# tolB, Tol-Pal system protein TolB in Francisella tularensis

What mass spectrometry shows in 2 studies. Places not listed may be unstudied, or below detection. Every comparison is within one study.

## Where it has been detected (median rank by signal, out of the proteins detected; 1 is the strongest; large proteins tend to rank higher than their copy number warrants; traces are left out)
• cultured cells; rank 310 of 1300 (1 study)

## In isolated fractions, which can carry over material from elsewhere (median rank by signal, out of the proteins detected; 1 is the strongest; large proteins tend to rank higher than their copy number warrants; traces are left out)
• cultured cells, membranes; rank 170 of 1100 (1 study)

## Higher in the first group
• lpxD1 null mutant vs wild type, both at 18 °C [membrane-enriched fraction of Francisella tularensis subsp. novicida U112 cultures]: 1.7× (n=3)
• lpxD1 null mutant vs wild type, both at 21 °C [membrane-enriched fraction of Francisella tularensis subsp. novicida U112 cultures]: 1.5× (n=3)